# Homo sapiens PRC1, Protein regulator of cytokinesis 1 [O43663] (entries 1 to 205 of 616)

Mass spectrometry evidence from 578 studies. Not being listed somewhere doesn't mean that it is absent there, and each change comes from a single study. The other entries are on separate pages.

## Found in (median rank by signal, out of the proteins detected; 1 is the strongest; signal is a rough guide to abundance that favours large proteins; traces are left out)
  LM2 cells | no. 1100 of 7400 (1 study)
  MFM223 and MDA-MB-231 cells | no. 1200 of 6900 (1 study)
  Flp-In T-REx 293 cells | no. 1300 of 8300 (1 study)
  1BR3-hTERT cells | no. 1300 of 7400 (1 study)
  vertebra bone marrow | no. 1200 of 5400 (1 study)
  COR-L24 cells | no. 1500 of 8500 (1 study)
  SU.86.86 cells | no. 1500 of 7900 (1 study)
  bronchial epithelial cells | no. 1000 of 3700 (1 study)
  KM12C cells | no. 1400 of 6800 (1 study)
  KM12SM cells | no. 1500 of 6700 (1 study)
  AC16 cells (Homo sapiens with Severe acute respiratory syndrome coronavirus 2) | no. 1200 of 4400 (1 study)
  cervical squamous cell carcinoma cells | no. 1500 of 6300 (1 study)
  LN-18 cells | no. 880 of 2300 (1 study)
  KM12 cells | no. 1400 of 5500 (2 studies, 1200 to 1500)
  NALM-6 cells | no. 1700 of 8100 (1 study)
  C-28/I2 cells | no. 1200 of 3800 (1 study)
  pelvis bone marrow | no. 1400 of 5500 (1 study)
  HMC3 cells | no. 2000 of 8100 (2 studies, 1600 to 2400)
  SNU-C5 cells (Homo sapiens with Escherichia coli) | no. 2100 of 9100 (1 study)
  1321N1 cells | no. 2300 of 11000 (1 study)
  OCI-Ly1 cells | no. 2000 of 7900 (1 study)
  SNU-C5 cells | no. 2000 of 8000 (1 study)
  MAST109 cells | no. 2200 of 8700 (1 study)
  skeletal muscle fibers | no. 1200 of 2400 (1 study)
  BT-20 cells | no. 1800 of 6000 (2 studies, 960 to 2700)
  KBM-7 cells | no. 2100 of 7500 (1 study)
  HAP1 cells | no. 2000 of 7000 (12 studies, middle half 1500 to 2600)
  A549-hACE2 cells (Homo sapiens with Severe acute respiratory syndrome coronavirus 2) | no. 2000 of 6700 (1 study)
  LS1034 cells | no. 2100 of 7900 (1 study)
  ventricular zone | no. 1200 of 2600 (1 study)
  ovarian clear cell carcinoma cells | no. 1900 of 6100 (1 study)
  293T cells (Homo sapiens with Severe acute respiratory syndrome coronavirus 2) | no. 2100 of 7600 (1 study)
  A549-hACE2 cells | no. 2000 of 6700 (1 study)
  HaCaT cells | no. 2300 of 8400 (3 studies, 2200 to 3600)
  LS174T cells | no. 2000 of 6000 (1 study)
  MEG-01 cells | no. 2200 of 7300 (2 studies, 1900 to 2400)
  K029A cells | no. 2100 of 6600 (1 study)
  2-cell embryo | no. 2000 of 6100 (1 study)
  Mast97 cells | no. 2400 of 8700 (1 study)
  Flp-In 293 cells | no. 2300 of 7700 (1 study)
  Panc-1 cells | no. 2100 of 6600 (5 studies, 1800 to 3700)
  fibroblasts (Homo sapiens with Human betaherpesvirus 5) | no. 2200 of 6900 (1 study)
  SK-N-BE(2) cells (Homo sapiens with Human alphaherpesvirus 3) | no. 2000 of 5600 (1 study)
  293T cells | no. 1900 of 5400 (2 studies, 1700 to 2100)
  DKFZ-BT66 cells | no. 2000 of 5700 (1 study)
  HEK293 cells | no. 2200 of 6800 (36 studies, middle half 1800 to 2500)
  pelvis | no. 2000 of 5400 (1 study)
  A549 cells (Homo sapiens with Simian adenovirus Y25 with Severe acute respiratory syndrome coronavirus 2) | no. 2100 of 6400 (1 study)
  HLE-B3 cells | no. 1800 of 4600 (1 study)
  MEL202 R625G-DEG cells | no. 2400 of 7900 (1 study)
  MKN45 cells | no. 1300 of 2400 (1 study)
  HFFF2 cells (Homo sapiens with Human betaherpesvirus 5) | no. 2200 of 6800 (1 study)
  embryoid bodies | no. 2300 of 7200 (1 study)
  GP2d cells | no. 2100 of 6200 (1 study)
  A549 cells (Homo sapiens with Human adenovirus C serotype 5) | no. 2000 of 5600 (1 study)
  colon organoids | no. 2400 of 7500 (1 study)
  Ewing sarcoma xenograft tumors (Homo sapiens with Mus musculus) | no. 2100 of 5600 (1 study)
  HPAC cells | no. 2200 of 6100 (1 study)
  KCNR cells | no. 2600 of 8700 (1 study)
  DU145 cells | no. 2200 of 6200 (2 studies, 1800 to 2600)
  SK-MEL-28 cells | no. 2900 of 11000 (1 study)
  SaOS-2 cells | no. 2300 of 7000 (1 study)
  Ewing sarcoma cells | no. 2400 of 7300 (1 study)
  luminal progenitor cells | no. 2200 of 5800 (1 study)
  osteosarcoma cells | no. 2400 of 7100 (1 study)
  giant cell tumor of bone cells | no. 2400 of 7000 (1 study)
  SK-MEL-239 cells | no. 1900 of 4700 (1 study)
  tumor pericytes | no. 2100 of 5600 (1 study)
  HT-29 cells | no. 2600 of 8300 (4 studies, 900 to 3900)
  RKO cells | no. 2400 of 7000 (3 studies, 2100 to 3600)
  HEK293 Flp-In cells | no. 2700 of 8400 (1 study)
  T24 cells | no. 2600 of 7700 (2 studies, 2000 to 3200)
  AMO-1 cells | no. 1500 of 2600 (1 study)
  KYSE-270 cells | no. 2700 of 8300 (1 study)
  RCC4 cells | no. 2400 of 6300 (1 study)
  KMS-34 cells | no. 2000 of 4700 (1 study)
  OCI cells | no. 1500 of 2600 (1 study)
  LPS141 cells | no. 2400 of 6600 (1 study)
  BLM cells | no. 2600 of 7700 (1 study)
  DLD-1 cells | no. 2400 of 6400 (4 studies, 1700 to 3200)
  HaCaT cells (Homo sapiens with Human alphaherpesvirus 1) | no. 2300 of 5800 (1 study)
  MCF-7 cells | no. 2500 of 6600 (17 studies, middle half 1800 to 3100)
  cortical plate | no. 1500 of 2600 (1 study)
  K562 cells | no. 2500 of 7000 (15 studies, middle half 2400 to 2900)
  neural stem cells | no. 2800 of 8400 (2 studies, 2600 to 2900)
  NCI-H292 cells | no. 2300 of 6000 (1 study)
  U1 cells (Homo sapiens with Human immunodeficiency virus 1) | no. 2500 of 6400 (1 study)
  U251 cells | no. 2500 of 6600 (2 studies)
  D283 Med cells | no. 3000 of 9600 (1 study)
  MDA-MB-231 cells | no. 2300 of 5700 (22 studies, middle half 1900 to 3200)
  BE(2)-C cells | no. 2300 of 5400 (2 studies, 2200 to 2300)
  BT-549 cells | no. 2600 of 7000 (3 studies, 2400 to 3000)
  NCI-H929 cells | no. 2900 of 8500 (1 study)
  AC16 cells | no. 2500 of 6500 (2 studies, 1900 to 3100)
  U2OS cells | no. 2600 of 6700 (10 studies, middle half 1800 to 3100)
  HUVEC-CS cells | no. 2400 of 5900 (1 study)
  PEO1 cells | no. 2500 of 6300 (1 study)
  U937 cells | no. 2300 of 5400 (6 studies, 2100 to 3500)
  Calu-3 cells (Homo sapiens with Severe acute respiratory syndrome coronavirus 2) | no. 2700 of 7400 (3 studies, 2500 to 4600)
  NCI-H660 cells | no. 3100 of 9500 (1 study)
  HT-1080 cells | no. 2900 of 8200 (3 studies, 2600 to 3400)
  U-87 MG cells | no. 2800 of 7900 (2 studies, 2200 to 3500)
  T-REx-293 cells | no. 2700 of 7100 (2 studies, 2300 to 3100)
  RPTEC/TERT1 cells | no. 2000 of 4000 (1 study)
  vertebra | no. 2400 of 5700 (1 study)
  GAMG cells | no. 2800 of 7400 (1 study)
  A549 cells (Homo sapiens with Severe acute respiratory syndrome coronavirus 2) | no. 2200 of 4500 (3 studies, 1800 to 3900)
  skull | no. 2100 of 4200 (2 studies, 1600 to 2600)
  ovary | no. 2000 of 3600 (2 studies, 930 to 3000)
  Panc 10.05 cells | no. 2400 of 5500 (1 study)
  TIG-3 cells | no. 2700 of 6700 (1 study)
  WaGa cells (Homo sapiens with Merkel cell polyomavirus) | no. 2100 of 4200 (1 study)
  A431 cells | no. 2900 of 8000 (2 studies, 2200 to 3600)
  Huh7 cells (Homo sapiens with Severe acute respiratory syndrome coronavirus 2) | no. 2500 of 5900 (2 studies, 2500 to 2600)
  mammary epithelial and breast cancer cell lines | no. 2100 of 4300 (1 study)
  Hs 578T cells | no. 2500 of 5600 (2 studies, 1200 to 3700)
  MDA-MB-415 cells | no. 2100 of 4000 (1 study)
  HEK293T cells | no. 2500 of 5800 (33 studies, middle half 2000 to 3000)
  fibroblasts | no. 2800 of 7300 (3 studies, 1800 to 3000)
  Huh7 cells | no. 2800 of 7500 (8 studies, middle half 2500 to 3200)
  DKFZ-BT40 cells | no. 2500 of 5600 (1 study)
  cancer cell lines | no. 2800 of 6900 (2 studies, 1900 to 3600)
  JJN-3 cells | no. 3100 of 8400 (1 study)
  transplanted colon organoids | no. 2700 of 6700 (1 study)
  BxPC-3 cells | no. 2000 of 3400 (2 studies, 1900 to 2000)
  soleus muscle | no. 2600 of 5800 (1 study)
  OV231 cells | no. 2900 of 7200 (1 study)
  stem cell-derived cerebral organoids | no. 2500 of 5600 (1 study)
  SK-MEL-147 cells | no. 3000 of 8000 (1 study)
  SK-N-BE(2) cells | no. 2700 of 6600 (2 studies, 2100 to 3400)
  BeWo b30 cells | no. 2100 of 4000 (1 study)
  HEL cells | no. 2500 of 5500 (1 study)
  PeTa cells | no. 2100 of 3700 (1 study)
  Huh7 cells (Homo sapiens with SARS coronavirus) | no. 2700 of 6500 (1 study)
  Hep3B2.1-7 cells | no. 2800 of 6600 (1 study)
  ML-2 cells | no. 2600 of 5800 (1 study)
  MDA-MB-231-LM2 cells | no. 2500 of 5600 (1 study)
  OVCAR-8 cells | no. 2700 of 6300 (2 studies, 1600 to 3800)
  foreskin fibroblasts | no. 2900 of 7200 (1 study)
  HEK293A cells | no. 2300 of 4400 (1 study)
  H460 cells | no. 2800 of 6500 (1 study)
  SH-SY5Y cells | no. 3000 of 7500 (11 studies, middle half 2400 to 3400)
  fibroblasts (Homo sapiens with Murine respirovirus) | no. 2900 of 7300 (1 study)
  A673 cells | no. 2600 of 5900 (2 studies, 2300 to 2900)
  cultured cancer cells | no. 3100 of 8300 (1 study)
  podocytes | no. 1900 of 2900 (1 study)
  Ishikawa cells | no. 2800 of 6800 (1 study)
  451Lu cells | no. 2200 of 4000 (1 study)
  TT cells | no. 3100 of 8100 (1 study)
  OV81.2 cells | no. 2900 of 7200 (1 study)
  HL-60 cells | no. 2700 of 5900 (1 study)
  A549 cells (Homo sapiens with Influenza A virus) | no. 3300 of 8600 (3 studies, 2200 to 5200)
  IMR-90 cells | no. 3100 of 7500 (1 study)
  EA.hy926 cells | no. 3200 of 7900 (2 studies, 2300 to 4000)
  HCT116 cells | no. 2800 of 6100 (22 studies, middle half 2200 to 3200)
  KM12L4a cells | no. 2700 of 5600 (1 study)
  Caco-2 cells | no. 3000 of 7100 (2 studies, 2800 to 3200)
  MD55A3 cells | no. 3100 of 7700 (1 study)
  Expi293F cells | no. 2100 of 3400 (1 study)
  MelJuSo cells | no. 2900 of 6700 (1 study)
  HSMM-C3 cells | no. 2300 of 4100 (1 study)
  NCI-H1568 cells | no. 3100 of 7200 (1 study)
  LX-2 cells | no. 3100 of 7300 (2 studies, 2600 to 3600)
  telencephalic organoids | no. 2800 of 5900 (1 study)
  RPMI-8226 cells | no. 2900 of 6200 (2 studies, 2000 to 3800)
  T47D cells | no. 2800 of 5700 (4 studies, 2400 to 3800)
  SNU-423 cells | no. 3000 of 6600 (1 study)
  JHOC-5 cells | no. 3100 of 6900 (2 studies, 2500 to 3600)
  Calu-3 cells | no. 3200 of 7400 (2 studies, 2100 to 4400)
  prostate tumor orthograft (Homo sapiens with Mus musculus) | no. 2100 of 3100 (1 study)
  T cells | no. 2400 of 4100 (2 studies, 2300 to 2500)
  kidney organoids | no. 2400 of 4200 (1 study)
  HSC-6 cells | no. 2100 of 3200 (1 study)
  NCI-H2030 cells | no. 2800 of 5600 (2 studies, 2400 to 3200)
  OMM2.3 cells | no. 2200 of 3300 (1 study)
  CHME3 cells | no. 2300 of 3800 (1 study)
  THP-1 cells | no. 3000 of 6100 (9 studies, middle half 2500 to 3500)
  trophectoderm-like cells | no. 3600 of 8600 (1 study)
  A-498 cells | no. 3300 of 7400 (1 study)
  OECM-1 cells | no. 3100 of 6700 (1 study)
  BT-474 cells | no. 3000 of 6100 (3 studies, 2000 to 3800)
  prostate cancer cells | no. 3800 of 9600 (1 study)
  A375 cells | no. 3000 of 6200 (8 studies, middle half 2300 to 3500)
  A549-ACE2 cells | no. 2900 of 5700 (3 studies, 1500 to 3400)
  LNCaP AI cells | no. 3200 of 6700 (1 study)
  RPE-1 cells | no. 2600 of 4600 (1 study)
  imBMEP-A cells | no. 2300 of 3500 (1 study)
  hTERT RPE-1 cells | no. 3300 of 7100 (3 studies, 2400 to 4000)
  A549 cells | no. 3300 of 7100 (18 studies, middle half 2400 to 3700)
  SK-MEL-2 cells | no. 3200 of 6600 (1 study)
  embryonic stem cells | no. 3500 of 8000 (4 studies, 2700 to 3800)
  gastric cancer cell lines | no. 3400 of 7500 (1 study)
  NCI-H23 cells | no. 3100 of 6100 (2 studies, 2400 to 3700)
  pancreatic stellate cells | no. 2600 of 4200 (1 study)
  THP-1 cells (Homo sapiens with Semliki Forest virus) | no. 2800 of 4900 (1 study)
  osteoblasts | no. 3400 of 7100 (1 study)
  Merkel cell carcinoma xenograft tumor (Homo sapiens with Mus musculus) | no. 4100 of 11000 (1 study)
  Huh7 cells (Homo sapiens with MERS coronavirus) | no. 3300 of 6900 (1 study)
  SK-OV-3 cells | no. 2700 of 4400 (2 studies, 2300 to 3000)
  colorectal cancer organoids | no. 3200 of 6200 (1 study)
  MOLT-4 cells | no. 3200 of 6100 (1 study)
  LS180 cells | no. 4200 of 11000 (1 study)
  lymphoma cell lines | no. 3900 of 9100 (1 study)
  Caco-2 cells (Homo sapiens with Severe acute respiratory syndrome coronavirus 2) | no. 2900 of 5200 (3 studies, 2600 to 3500)
  neural progenitor cells | no. 3300 of 6500 (4 studies, 990 to 4800)